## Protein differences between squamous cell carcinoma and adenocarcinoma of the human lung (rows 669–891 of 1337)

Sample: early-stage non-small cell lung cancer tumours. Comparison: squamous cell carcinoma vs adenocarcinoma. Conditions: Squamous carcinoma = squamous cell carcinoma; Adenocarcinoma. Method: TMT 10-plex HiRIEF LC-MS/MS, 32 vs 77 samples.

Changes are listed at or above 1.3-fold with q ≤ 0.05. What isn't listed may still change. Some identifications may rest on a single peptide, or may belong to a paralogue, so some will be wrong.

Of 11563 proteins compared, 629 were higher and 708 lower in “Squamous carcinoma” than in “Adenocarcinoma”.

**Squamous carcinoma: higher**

| Gene name | Protein | Fold | q |
| --- | --- | --- | --- |
| KLHL13 | Kelch-like protein 13 | 1.5x | 1e-06 |
| DIP2B | Disco-interacting protein 2 homolog B | 1.5x | 7e-12 |
| TOP2A | DNA topoisomerase 2-alpha | 1.5x | 0.0008 |
| IFI16 | Gamma-interferon-inducible protein 16 | 1.5x | 1e-05 |
| NHSL1 | NHS like 1 | 1.5x | 2e-09 |
| KIF4A | Chromosome-associated kinesin KIF4A | 1.5x | 8e-06 |
| RFC4 | Replication factor C subunit 4 | 1.5x | 2e-10 |
| EZH2 | Histone-lysine N-methyltransferase EZH2 | 1.5x | 3e-07 |
| P3H2 | Prolyl 3-hydroxylase 2 | 1.4x | 0.0002 |
| MUS81 | MUS81 structure-specific endonuclease subunit | 1.4x | 0.0003 |
| BRIP1 | Fanconi anemia group J protein | 1.4x | 4e-08 |
| CCNE1 | cyclin E1 | 1.4x | 3e-06 |
| MICAL3 | [F-actin]-monooxygenase MICAL3 | 1.4x | 4e-09 |
| SPC25 | Kinetochore protein Spc25 | 1.4x | 4e-08 |
| NAB1 | NGFI-A-binding protein 1 | 1.4x | 4e-09 |
| ZC3H3 | Zinc finger CCCH domain-containing protein 3 | 1.4x | 4e-10 |
| NRCAM | Neuronal cell adhesion molecule | 1.4x | 9e-08 |
| RBAK | RB-associated KRAB zinc finger protein | 1.4x | 5e-09 |
| TENM4 | Teneurin-4 | 1.4x | 4e-06 |
| TRPV4 | Transient receptor potential cation channel subfamily V member 4 | 1.4x | 3e-11 |
| DLG1 | Disks large homolog 1 | 1.4x | 2e-06 |
| SGO1 | Shugoshin 1 | 1.4x | 0.007 |
| FOSL1 | Fos-related antigen 1 | 1.4x | 0.003 |
| ZNF385A | Zinc finger protein 385A | 1.4x | 4e-13 |
| SMARCC1 | SWI/SNF complex subunit SMARCC1 | 1.4x | 7e-08 |
| CMSS1 | Protein CMSS1 | 1.4x | 3e-08 |
| CHAF1B | Chromatin assembly factor 1 subunit B | 1.4x | 5e-07 |
| TRPS1 | Zinc finger transcription factor Trps1 | 1.4x | 4e-10 |
| UBXN7 | UBX domain-containing protein 7 | 1.4x | 5e-14 |
| MCM8 | DNA helicase MCM8 | 1.4x | 5e-05 |
| MYBL2 | Myb-related protein B | 1.4x | 2e-07 |
| KIF2C | Kinesin-like protein KIF2C | 1.4x | 6e-06 |
| ZWILCH | Protein zwilch homolog | 1.4x | 3e-08 |
| MIS18A | Protein Mis18-alpha | 1.4x | 2e-06 |
| BICD2 | Protein bicaudal D homolog 2 | 1.4x | 2e-14 |
| FAM43A | Protein FAM43A | 1.4x | 7e-05 |
| PTPRF | Receptor-type tyrosine-protein phosphatase F | 1.4x | 5e-06 |
| PRKX | cAMP-dependent protein kinase catalytic subunit PRKX | 1.4x | 8e-06 |
| POLA1 | DNA polymerase alpha catalytic subunit | 1.4x | 4e-10 |
| PCYT1A | Choline-phosphate cytidylyltransferase A | 1.4x | 7e-10 |
| MAPK6 | Mitogen-activated protein kinase 6 | 1.4x | 1e-05 |
| PPFIA3 | Liprin-alpha-3 | 1.4x | 2e-08 |
| KIFC1 | Kinesin-like protein KIFC1 | 1.4x | 9e-06 |
| EIF5A2 | eukaryotic translation initiation factor 5A2 | 1.4x | 3e-10 |
| CXADR | Coxsackievirus and adenovirus receptor | 1.4x | 7e-05 |
| DNMT3B | DNA (cytosine-5)-methyltransferase 3B | 1.4x | 3e-05 |
| KIF22 | Kinesin-like protein KIF22 | 1.4x | 3e-07 |
| COL4A5 | Collagen alpha-5(IV) chain | 1.4x | 0.01 |
| LRP4 | Low-density lipoprotein receptor-related protein 4 | 1.4x | 3e-06 |
| TET2 | Methylcytosine dioxygenase TET2 | 1.4x | 2e-09 |
| SPC24 | SPC24, NDC80 kinetochore complex component | 1.4x | 3e-07 |
| TMPRSS4 | Transmembrane protease serine 4 | 1.4x | 0.001 |
| MKI67 | Proliferation marker protein Ki-67 | 1.4x | 0.0003 |
| PARL | Presenilin-associated rhomboid-like protein, mitochondrial | 1.4x | 4e-09 |
| C1QTNF3 | Complement C1q tumor necrosis factor-related protein 3 | 1.4x | 0.0008 |
| CKS1B | CDC28 protein kinase regulatory subunit 1B | 1.4x | 2e-05 |
| CDCA7L | Cell division cycle-associated 7-like protein | 1.4x | 3e-07 |
| FAM200A | family with sequence similarity 200 member A | 1.4x | 0.03 |
| CTTNBP2 | Cortactin-binding protein 2 | 1.4x | 0.0004 |
| BBOX1 | Gamma-butyrobetaine dioxygenase | 1.4x | 0.002 |
| ZCCHC3 | Zinc finger CCHC domain-containing protein 3 | 1.4x | 3e-06 |
| KEAP1 | Kelch-like ECH-associated protein 1 | 1.4x | 8e-12 |
| PRXL2A | Peroxiredoxin-like 2A | 1.4x | 5e-08 |
| FRRS1 | Ferric-chelate reductase 1 | 1.4x | 3e-05 |
| MND1 | Meiotic nuclear division protein 1 homolog | 1.4x | 4e-06 |
| WNT7B | Wnt family member 7B | 1.4x | 0.0008 |
| MELK | Maternal embryonic leucine zipper kinase | 1.4x | 7e-05 |
| CENPT | centromere protein T | 1.4x | 3e-06 |
| MTFR2 | Mitochondrial fission regulator 2 | 1.4x | 5e-06 |
| RFC5 | Replication factor C subunit 5 | 1.4x | 6e-10 |
| CHST7 | Carbohydrate sulfotransferase 7 | 1.4x | 9e-06 |
| KMT5C | Histone-lysine N-methyltransferase KMT5C | 1.4x | 2e-09 |
| ALKBH2 | DNA oxidative demethylase ALKBH2 | 1.4x | 1e-05 |
| BCL11B | B-cell lymphoma/leukemia 11B | 1.4x | 1e-09 |
| PKP2 | Plakophilin-2 | 1.4x | 0.007 |
| HJURP | Holliday junction recognition protein | 1.4x | 8e-05 |
| PCNA | Proliferating cell nuclear antigen | 1.4x | 1e-08 |
| TOPBP1 | DNA topoisomerase II binding protein 1 | 1.4x | 2e-10 |
| A4GALT | Lactosylceramide 4-alpha-galactosyltransferase | 1.4x | 1e-05 |
| MYNN | Myoneurin | 1.4x | 1e-08 |
| CDCA8 | Borealin | 1.4x | 1e-05 |
| PRC1 | Protein regulator of cytokinesis 1 | 1.4x | 9e-06 |
| ELOVL2 | Very long chain fatty acid elongase 2 | 1.4x | 0.01 |
| CASZ1 | Zinc finger protein castor homolog 1 | 1.4x | 9e-07 |
| HS6ST1 | Heparan-sulfate 6-O-sulfotransferase 1 | 1.4x | 1e-07 |
| PHLDA1 | pleckstrin homology like domain family A member 1 | 1.4x | 0.0004 |
| ZKSCAN1 | Zinc finger protein with KRAB and SCAN domains 1 | 1.4x | 6e-07 |
| CHEK1 | Serine/threonine-protein kinase Chk1 | 1.4x | 2e-05 |
| LIMK2 | LIM domain kinase 2 | 1.4x | 0.0003 |
| GTF2F1 | General transcription factor IIF subunit 1 | 1.4x | 0.001 |
| PINLYP | phospholipase A2 inhibitor and Ly6/PLAUR domain-containing protein | 1.4x | 2e-05 |
| PLA2G4E | Cytosolic phospholipase A2 epsilon | 1.4x | 0.01 |
| MED9 | Mediator of RNA polymerase II transcription subunit 9 | 1.4x | 0.003 |
| DGKA | Diacylglycerol kinase alpha | 1.4x | 1e-09 |
| GEN1 | Flap endonuclease GEN homolog 1 | 1.4x | 1e-07 |
| SYT1 | Synaptotagmin-1 | 1.4x | 0.0005 |
| KCNJ2 | Inward rectifier potassium channel 2 | 1.4x | 4e-05 |
| EME1 | Structure-specific endonuclease subunit EME1 | 1.4x | 4e-06 |
| SGO2 | Shugoshin 2 | 1.4x | 7e-06 |
| YBX3 | Y-box-binding protein 3 | 1.4x | 7e-11 |
| RBBP8 | DNA endonuclease RBBP8 | 1.4x | 1e-06 |
| MLF2 | Myeloid leukemia factor 2 | 1.4x | 1e-07 |
| REXO1 | RNA exonuclease 1 homolog | 1.4x | 6e-05 |
| MAD2L1 | Mitotic spindle assembly checkpoint protein MAD2A | 1.4x | 4e-07 |
| EFS | Embryonal Fyn-associated substrate | 1.4x | 1e-06 |
| SV2A | Synaptic vesicle glycoprotein 2A | 1.4x | 3e-05 |
| CHTF8 | chromosome transmission fidelity factor 8 | 1.4x | 0.0003 |
| UHRF1 | E3 ubiquitin-protein ligase UHRF1 | 1.4x | 6e-06 |
| KDM3A | Lysine-specific demethylase 3A | 1.4x | 7e-08 |
| MCC | Colorectal mutant cancer protein | 1.4x | 2e-11 |
| SLC7A11 | Cystine/glutamate transporter | 1.4x | 0.01 |

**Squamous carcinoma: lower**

| Gene | Protein name | Fold | q |
| --- | --- | --- | --- |
| SGPP2 | Sphingosine-1-phosphate phosphatase 2 | 1.5x | 0.0002 |
| SLC46A3 | Lysosomal proton-coupled steroid conjugate and bile acid symporter SLC46A3 | 1.5x | 1e-05 |
| CD63 | CD63 molecule | 1.5x | 4e-07 |
| CMBL | Carboxymethylenebutenolidase homolog | 1.5x | 0.002 |
| TMEM243 | Transmembrane protein 243 | 1.5x | 3e-07 |
| SYBU | syntabulin | 1.5x | 0.0007 |
| ACY3 | N-acyl-aromatic-L-amino acid amidohydrolase (carboxylate-forming) | 1.5x | 0.0006 |
| ECHDC2 | Enoyl-CoA hydratase domain-containing protein 2, mitochondrial | 1.5x | 0.0001 |
| TSPAN31 | tetraspanin 31 | 1.5x | 0.009 |
| S100A6 | Protein S100-A6 | 1.5x | 9e-05 |
| SORT1 | Sortilin | 1.5x | 1e-06 |
| MMP15 | Matrix metalloproteinase-15 | 1.5x | 2e-08 |
| CD1C | CD1c molecule | 1.5x | 0.001 |
| TMEM135 | Transmembrane protein 135 | 1.5x | 3e-08 |
| SNX30 | Sorting nexin-30 | 1.5x | 8e-08 |
| CD55 | Complement decay-accelerating factor | 1.5x | 2e-05 |
| FAM174B | Membrane protein FAM174B | 1.5x | 6e-07 |
| EMCN | Endomucin | 1.5x | 0.003 |
| SCGB3A2 | Secretoglobin family 3A member 2 | 1.5x | 0.04 |
| SPTLC3 | Serine palmitoyltransferase 3 | 1.5x | 0.0007 |
| FABP3 | fatty acid binding protein 3 | 1.5x | 0.0004 |
| SLC15A2 | Solute carrier family 15 member 2 | 1.5x | 0.02 |
| LLGL2 | LLGL2, scribble cell polarity complex component | 1.5x | 2e-07 |
| TLR3 | Toll-like receptor 3 | 1.5x | 0.0003 |
| ADSS1 | Adenylosuccinate synthetase isozyme 1 | 1.5x | 0.001 |
| KCTD6 | BTB/POZ domain-containing protein KCTD6 | 1.5x | 3e-08 |
| TNFRSF11A | Tumor necrosis factor receptor superfamily member 11A | 1.5x | 0.003 |
| GALNT10 | Polypeptide N-acetylgalactosaminyltransferase 10 | 1.5x | 1e-08 |
| PLA2G12A | phospholipase A2 group XIIA | 1.5x | 1e-05 |
| LRRC75A | Leucine-rich repeat-containing protein 75A | 1.5x | 0.0008 |
| CD1B | T-cell surface glycoprotein CD1b | 1.5x | 0.04 |
| ACAT1 | Acetyl-CoA acetyltransferase, mitochondrial | 1.5x | 8e-07 |
| RAB20 | Ras-related protein Rab-20 | 1.5x | 5e-11 |
| AOC1 | Diamine oxidase [copper-containing] | 1.4x | 0.005 |
| MVP | Major vault protein | 1.4x | 4e-08 |
| TRPC6 | Short transient receptor potential channel 6 | 1.4x | 0.004 |
| ACP6 | Lysophosphatidic acid phosphatase type 6 | 1.4x | 2e-07 |
| CLDN4 | Claudin-4 | 1.4x | 0.001 |
| HOOK3 | hook microtubule tethering protein 3 | 1.4x | 0.0002 |
| HLA-DRA | HLA class II histocompatibility antigen, DR alpha chain | 1.4x | 3e-05 |
| GCHFR | GTP cyclohydrolase 1 feedback regulatory protein | 1.4x | 6e-06 |
| PDXDC1 | Pyridoxal-dependent decarboxylase domain-containing protein 1 | 1.4x | 1e-12 |
| SHROOM3 | shroom family member 3 | 1.4x | 9e-09 |
| FAM107B | Protein FAM107B | 1.4x | 1e-05 |
| GRAMD2A | GRAM domain-containing protein 2A | 1.4x | 0.0002 |
| H2BC1 | Histone H2B type 1-A | 1.4x | 0.008 |
| CD46 | Membrane cofactor protein | 1.4x | 9e-06 |
| ACSM5 | Acyl-coenzyme A synthetase ACSM5, mitochondrial | 1.4x | 0.02 |
| KCNN4 | potassium calcium-activated channel subfamily N member 4 | 1.4x | 0.003 |
| SHANK2 | SH3 and multiple ankyrin repeat domains protein 2 | 1.4x | 1e-05 |
| DECR2 | 2,4-dienoyl-CoA reductase 2 | 1.4x | 7e-06 |
| ERRFI1 | ERBB receptor feedback inhibitor 1 | 1.4x | 0.0003 |
| TTC22 | Tetratricopeptide repeat protein 22 | 1.4x | 0.005 |
| ARHGAP44 | Rho GTPase-activating protein 44 | 1.4x | 2e-05 |
| LPL | lipoprotein lipase | 1.4x | 0.001 |
| CYB5A | Cytochrome b5 | 1.4x | 1e-05 |
| AP1M2 | AP-1 complex subunit mu-2 | 1.4x | 4e-05 |
| SUCLG2 | Succinate--CoA ligase [GDP-forming] subunit beta, mitochondrial | 1.4x | 7e-11 |
| CD1A | T-cell surface glycoprotein CD1a | 1.4x | 0.04 |
| MB | Myoglobin | 1.4x | 2e-05 |
| LRP2 | LDL receptor related protein 2 | 1.4x | 0.001 |
| EPHX1 | Epoxide hydrolase 1 | 1.4x | 0.0007 |
| FA2H | Fatty acid 2-hydroxylase | 1.4x | 4e-06 |
| ABCC6 | ATP-binding cassette sub-family C member 6 | 1.4x | 0.003 |
| CASD1 | N-acetylneuraminate (7)9-O-acetyltransferase | 1.4x | 1e-07 |
| FUT2 | fucosyltransferase 2 | 1.4x | 0.02 |
| GFPT1 | Glutamine--fructose-6-phosphate aminotransferase [isomerizing] 1 | 1.4x | 2e-07 |
| CTSS | Cathepsin S | 1.4x | 7e-06 |
| OPHN1 | Oligophrenin-1 | 1.4x | 1e-07 |
| CRYZ | Quinone oxidoreductase | 1.4x | 4e-05 |
| FBXL2 | F-box/LRR-repeat protein 2 | 1.4x | 4e-06 |
| RIMS3 | Regulating synaptic membrane exocytosis protein 3 | 1.4x | 0.0002 |
| ARFGEF3 | Brefeldin A-inhibited guanine nucleotide-exchange protein 3 | 1.4x | 2e-05 |
| ATP13A4 |  | 1.4x | 0.0006 |
| PICK1 | PRKCA-binding protein | 1.4x | 4e-10 |
| LRATD2 | Protein LRATD2 | 1.4x | 6e-07 |
| SULT1A3 | Sulfotransferase 1A3 | 1.4x | 0.0003 |
| AGPAT2 | 1-acyl-sn-glycerol-3-phosphate acyltransferase beta | 1.4x | 7e-08 |
| TRIM68 | E3 ubiquitin-protein ligase TRIM68 | 1.4x | 7e-07 |
| SLC16A5 | solute carrier family 16 member 5 | 1.4x | 0.0008 |
| FAM13A | Protein FAM13A | 1.4x | 4e-08 |
| TGM2 | Protein-glutamine gamma-glutamyltransferase 2 | 1.4x | 2e-05 |
| PDE3A | cGMP-inhibited 3',5'-cyclic phosphodiesterase 3A | 1.4x | 0.002 |
| RTN4RL2 | Reticulon-4 receptor-like 2 | 1.4x | 3e-05 |
| TPRN | Taperin | 1.4x | 2e-08 |
| TNFRSF10A | TNF receptor superfamily member 10a | 1.4x | 0.0003 |
| NAV2 | Neuron navigator 2 | 1.4x | 2e-07 |
| HSPB6 | Heat shock protein beta-6 | 1.4x | 0.01 |
| KCTD7 | BTB/POZ domain-containing protein KCTD7 | 1.4x | 0.0001 |
| EVPL | Envoplakin | 1.4x | 0.001 |
| QPRT | Nicotinate-nucleotide pyrophosphorylase [carboxylating] | 1.4x | 0.0007 |
| BICDL2 | BICD family-like cargo adapter 2 | 1.4x | 5e-05 |
| PLA1A | Phospholipase A1 member A | 1.4x | 0.02 |
| TSPAN15 | Tetraspanin-15 | 1.4x | 3e-06 |
| RNF128 | E3 ubiquitin-protein ligase RNF128 | 1.4x | 0.007 |
| MAGI3 | Membrane-associated guanylate kinase, WW and PDZ domain-containing protein 3 | 1.4x | 2e-05 |
| ATP1B1 | Sodium/potassium-transporting ATPase subunit beta-1 | 1.4x | 9e-07 |
| PGM5 | Phosphoglucomutase-like protein 5 | 1.4x | 0.004 |
| PHLDA2 | Pleckstrin homology-like domain family A member 2 | 1.4x | 0.008 |
| CYP27A1 | Sterol 26-hydroxylase, mitochondrial | 1.4x | 0.0001 |
| CMTM4 | CKLF-like MARVEL transmembrane domain-containing protein 4 | 1.4x | 3e-07 |
| MAOA | Amine oxidase [flavin-containing] A | 1.4x | 0.0005 |
| KRT8 | Keratin, type II cytoskeletal 8 | 1.4x | 0.001 |
| SGSM1 | Small G protein signaling modulator 1 | 1.4x | 0.02 |
| XPR1 | Solute carrier family 53 member 1 | 1.4x | 0.003 |
| CRELD1 | Protein disulfide isomerase CRELD1 | 1.4x | 1e-06 |
| TKTL2 | Transketolase-like protein 2 | 1.4x | 6e-06 |
| LYSMD3 | LysM and putative peptidoglycan-binding domain-containing protein 3 | 1.4x | 1e-14 |
| RHOF | Rho-related GTP-binding protein RhoF | 1.4x | 6e-07 |
| EPHA3 | EPH receptor A3 | 1.4x | 0.006 |
| KNDC1 | Kinase non-catalytic C-lobe domain-containing protein 1 | 1.4x | 0.01 |
| ADGRG6 | Adhesion G-protein coupled receptor G6 | 1.4x | 0.003 |